Title: FET31, Fet31p in Candida albicans

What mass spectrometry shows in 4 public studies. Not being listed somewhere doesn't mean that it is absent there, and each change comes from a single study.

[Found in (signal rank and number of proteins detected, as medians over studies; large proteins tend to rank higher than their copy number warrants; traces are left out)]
  cultured cells — no. 1600 of 3600 (3 studies, 790 to 1900)
  bone marrow-derived macrophages (Mus musculus with Candida albicans) — no. 3700 of 9300 (1 study)

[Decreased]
  Candida albicans cells | gid4 deletion vs wild type, 15 min copper stress | 1.6x (n=3)
  Candida albicans cells | 15 min copper stress vs before copper, wild type | 1.6x (n=3)
  Candida albicans cells | 60 min copper stress vs before copper, wild type | 1.6x (n=2)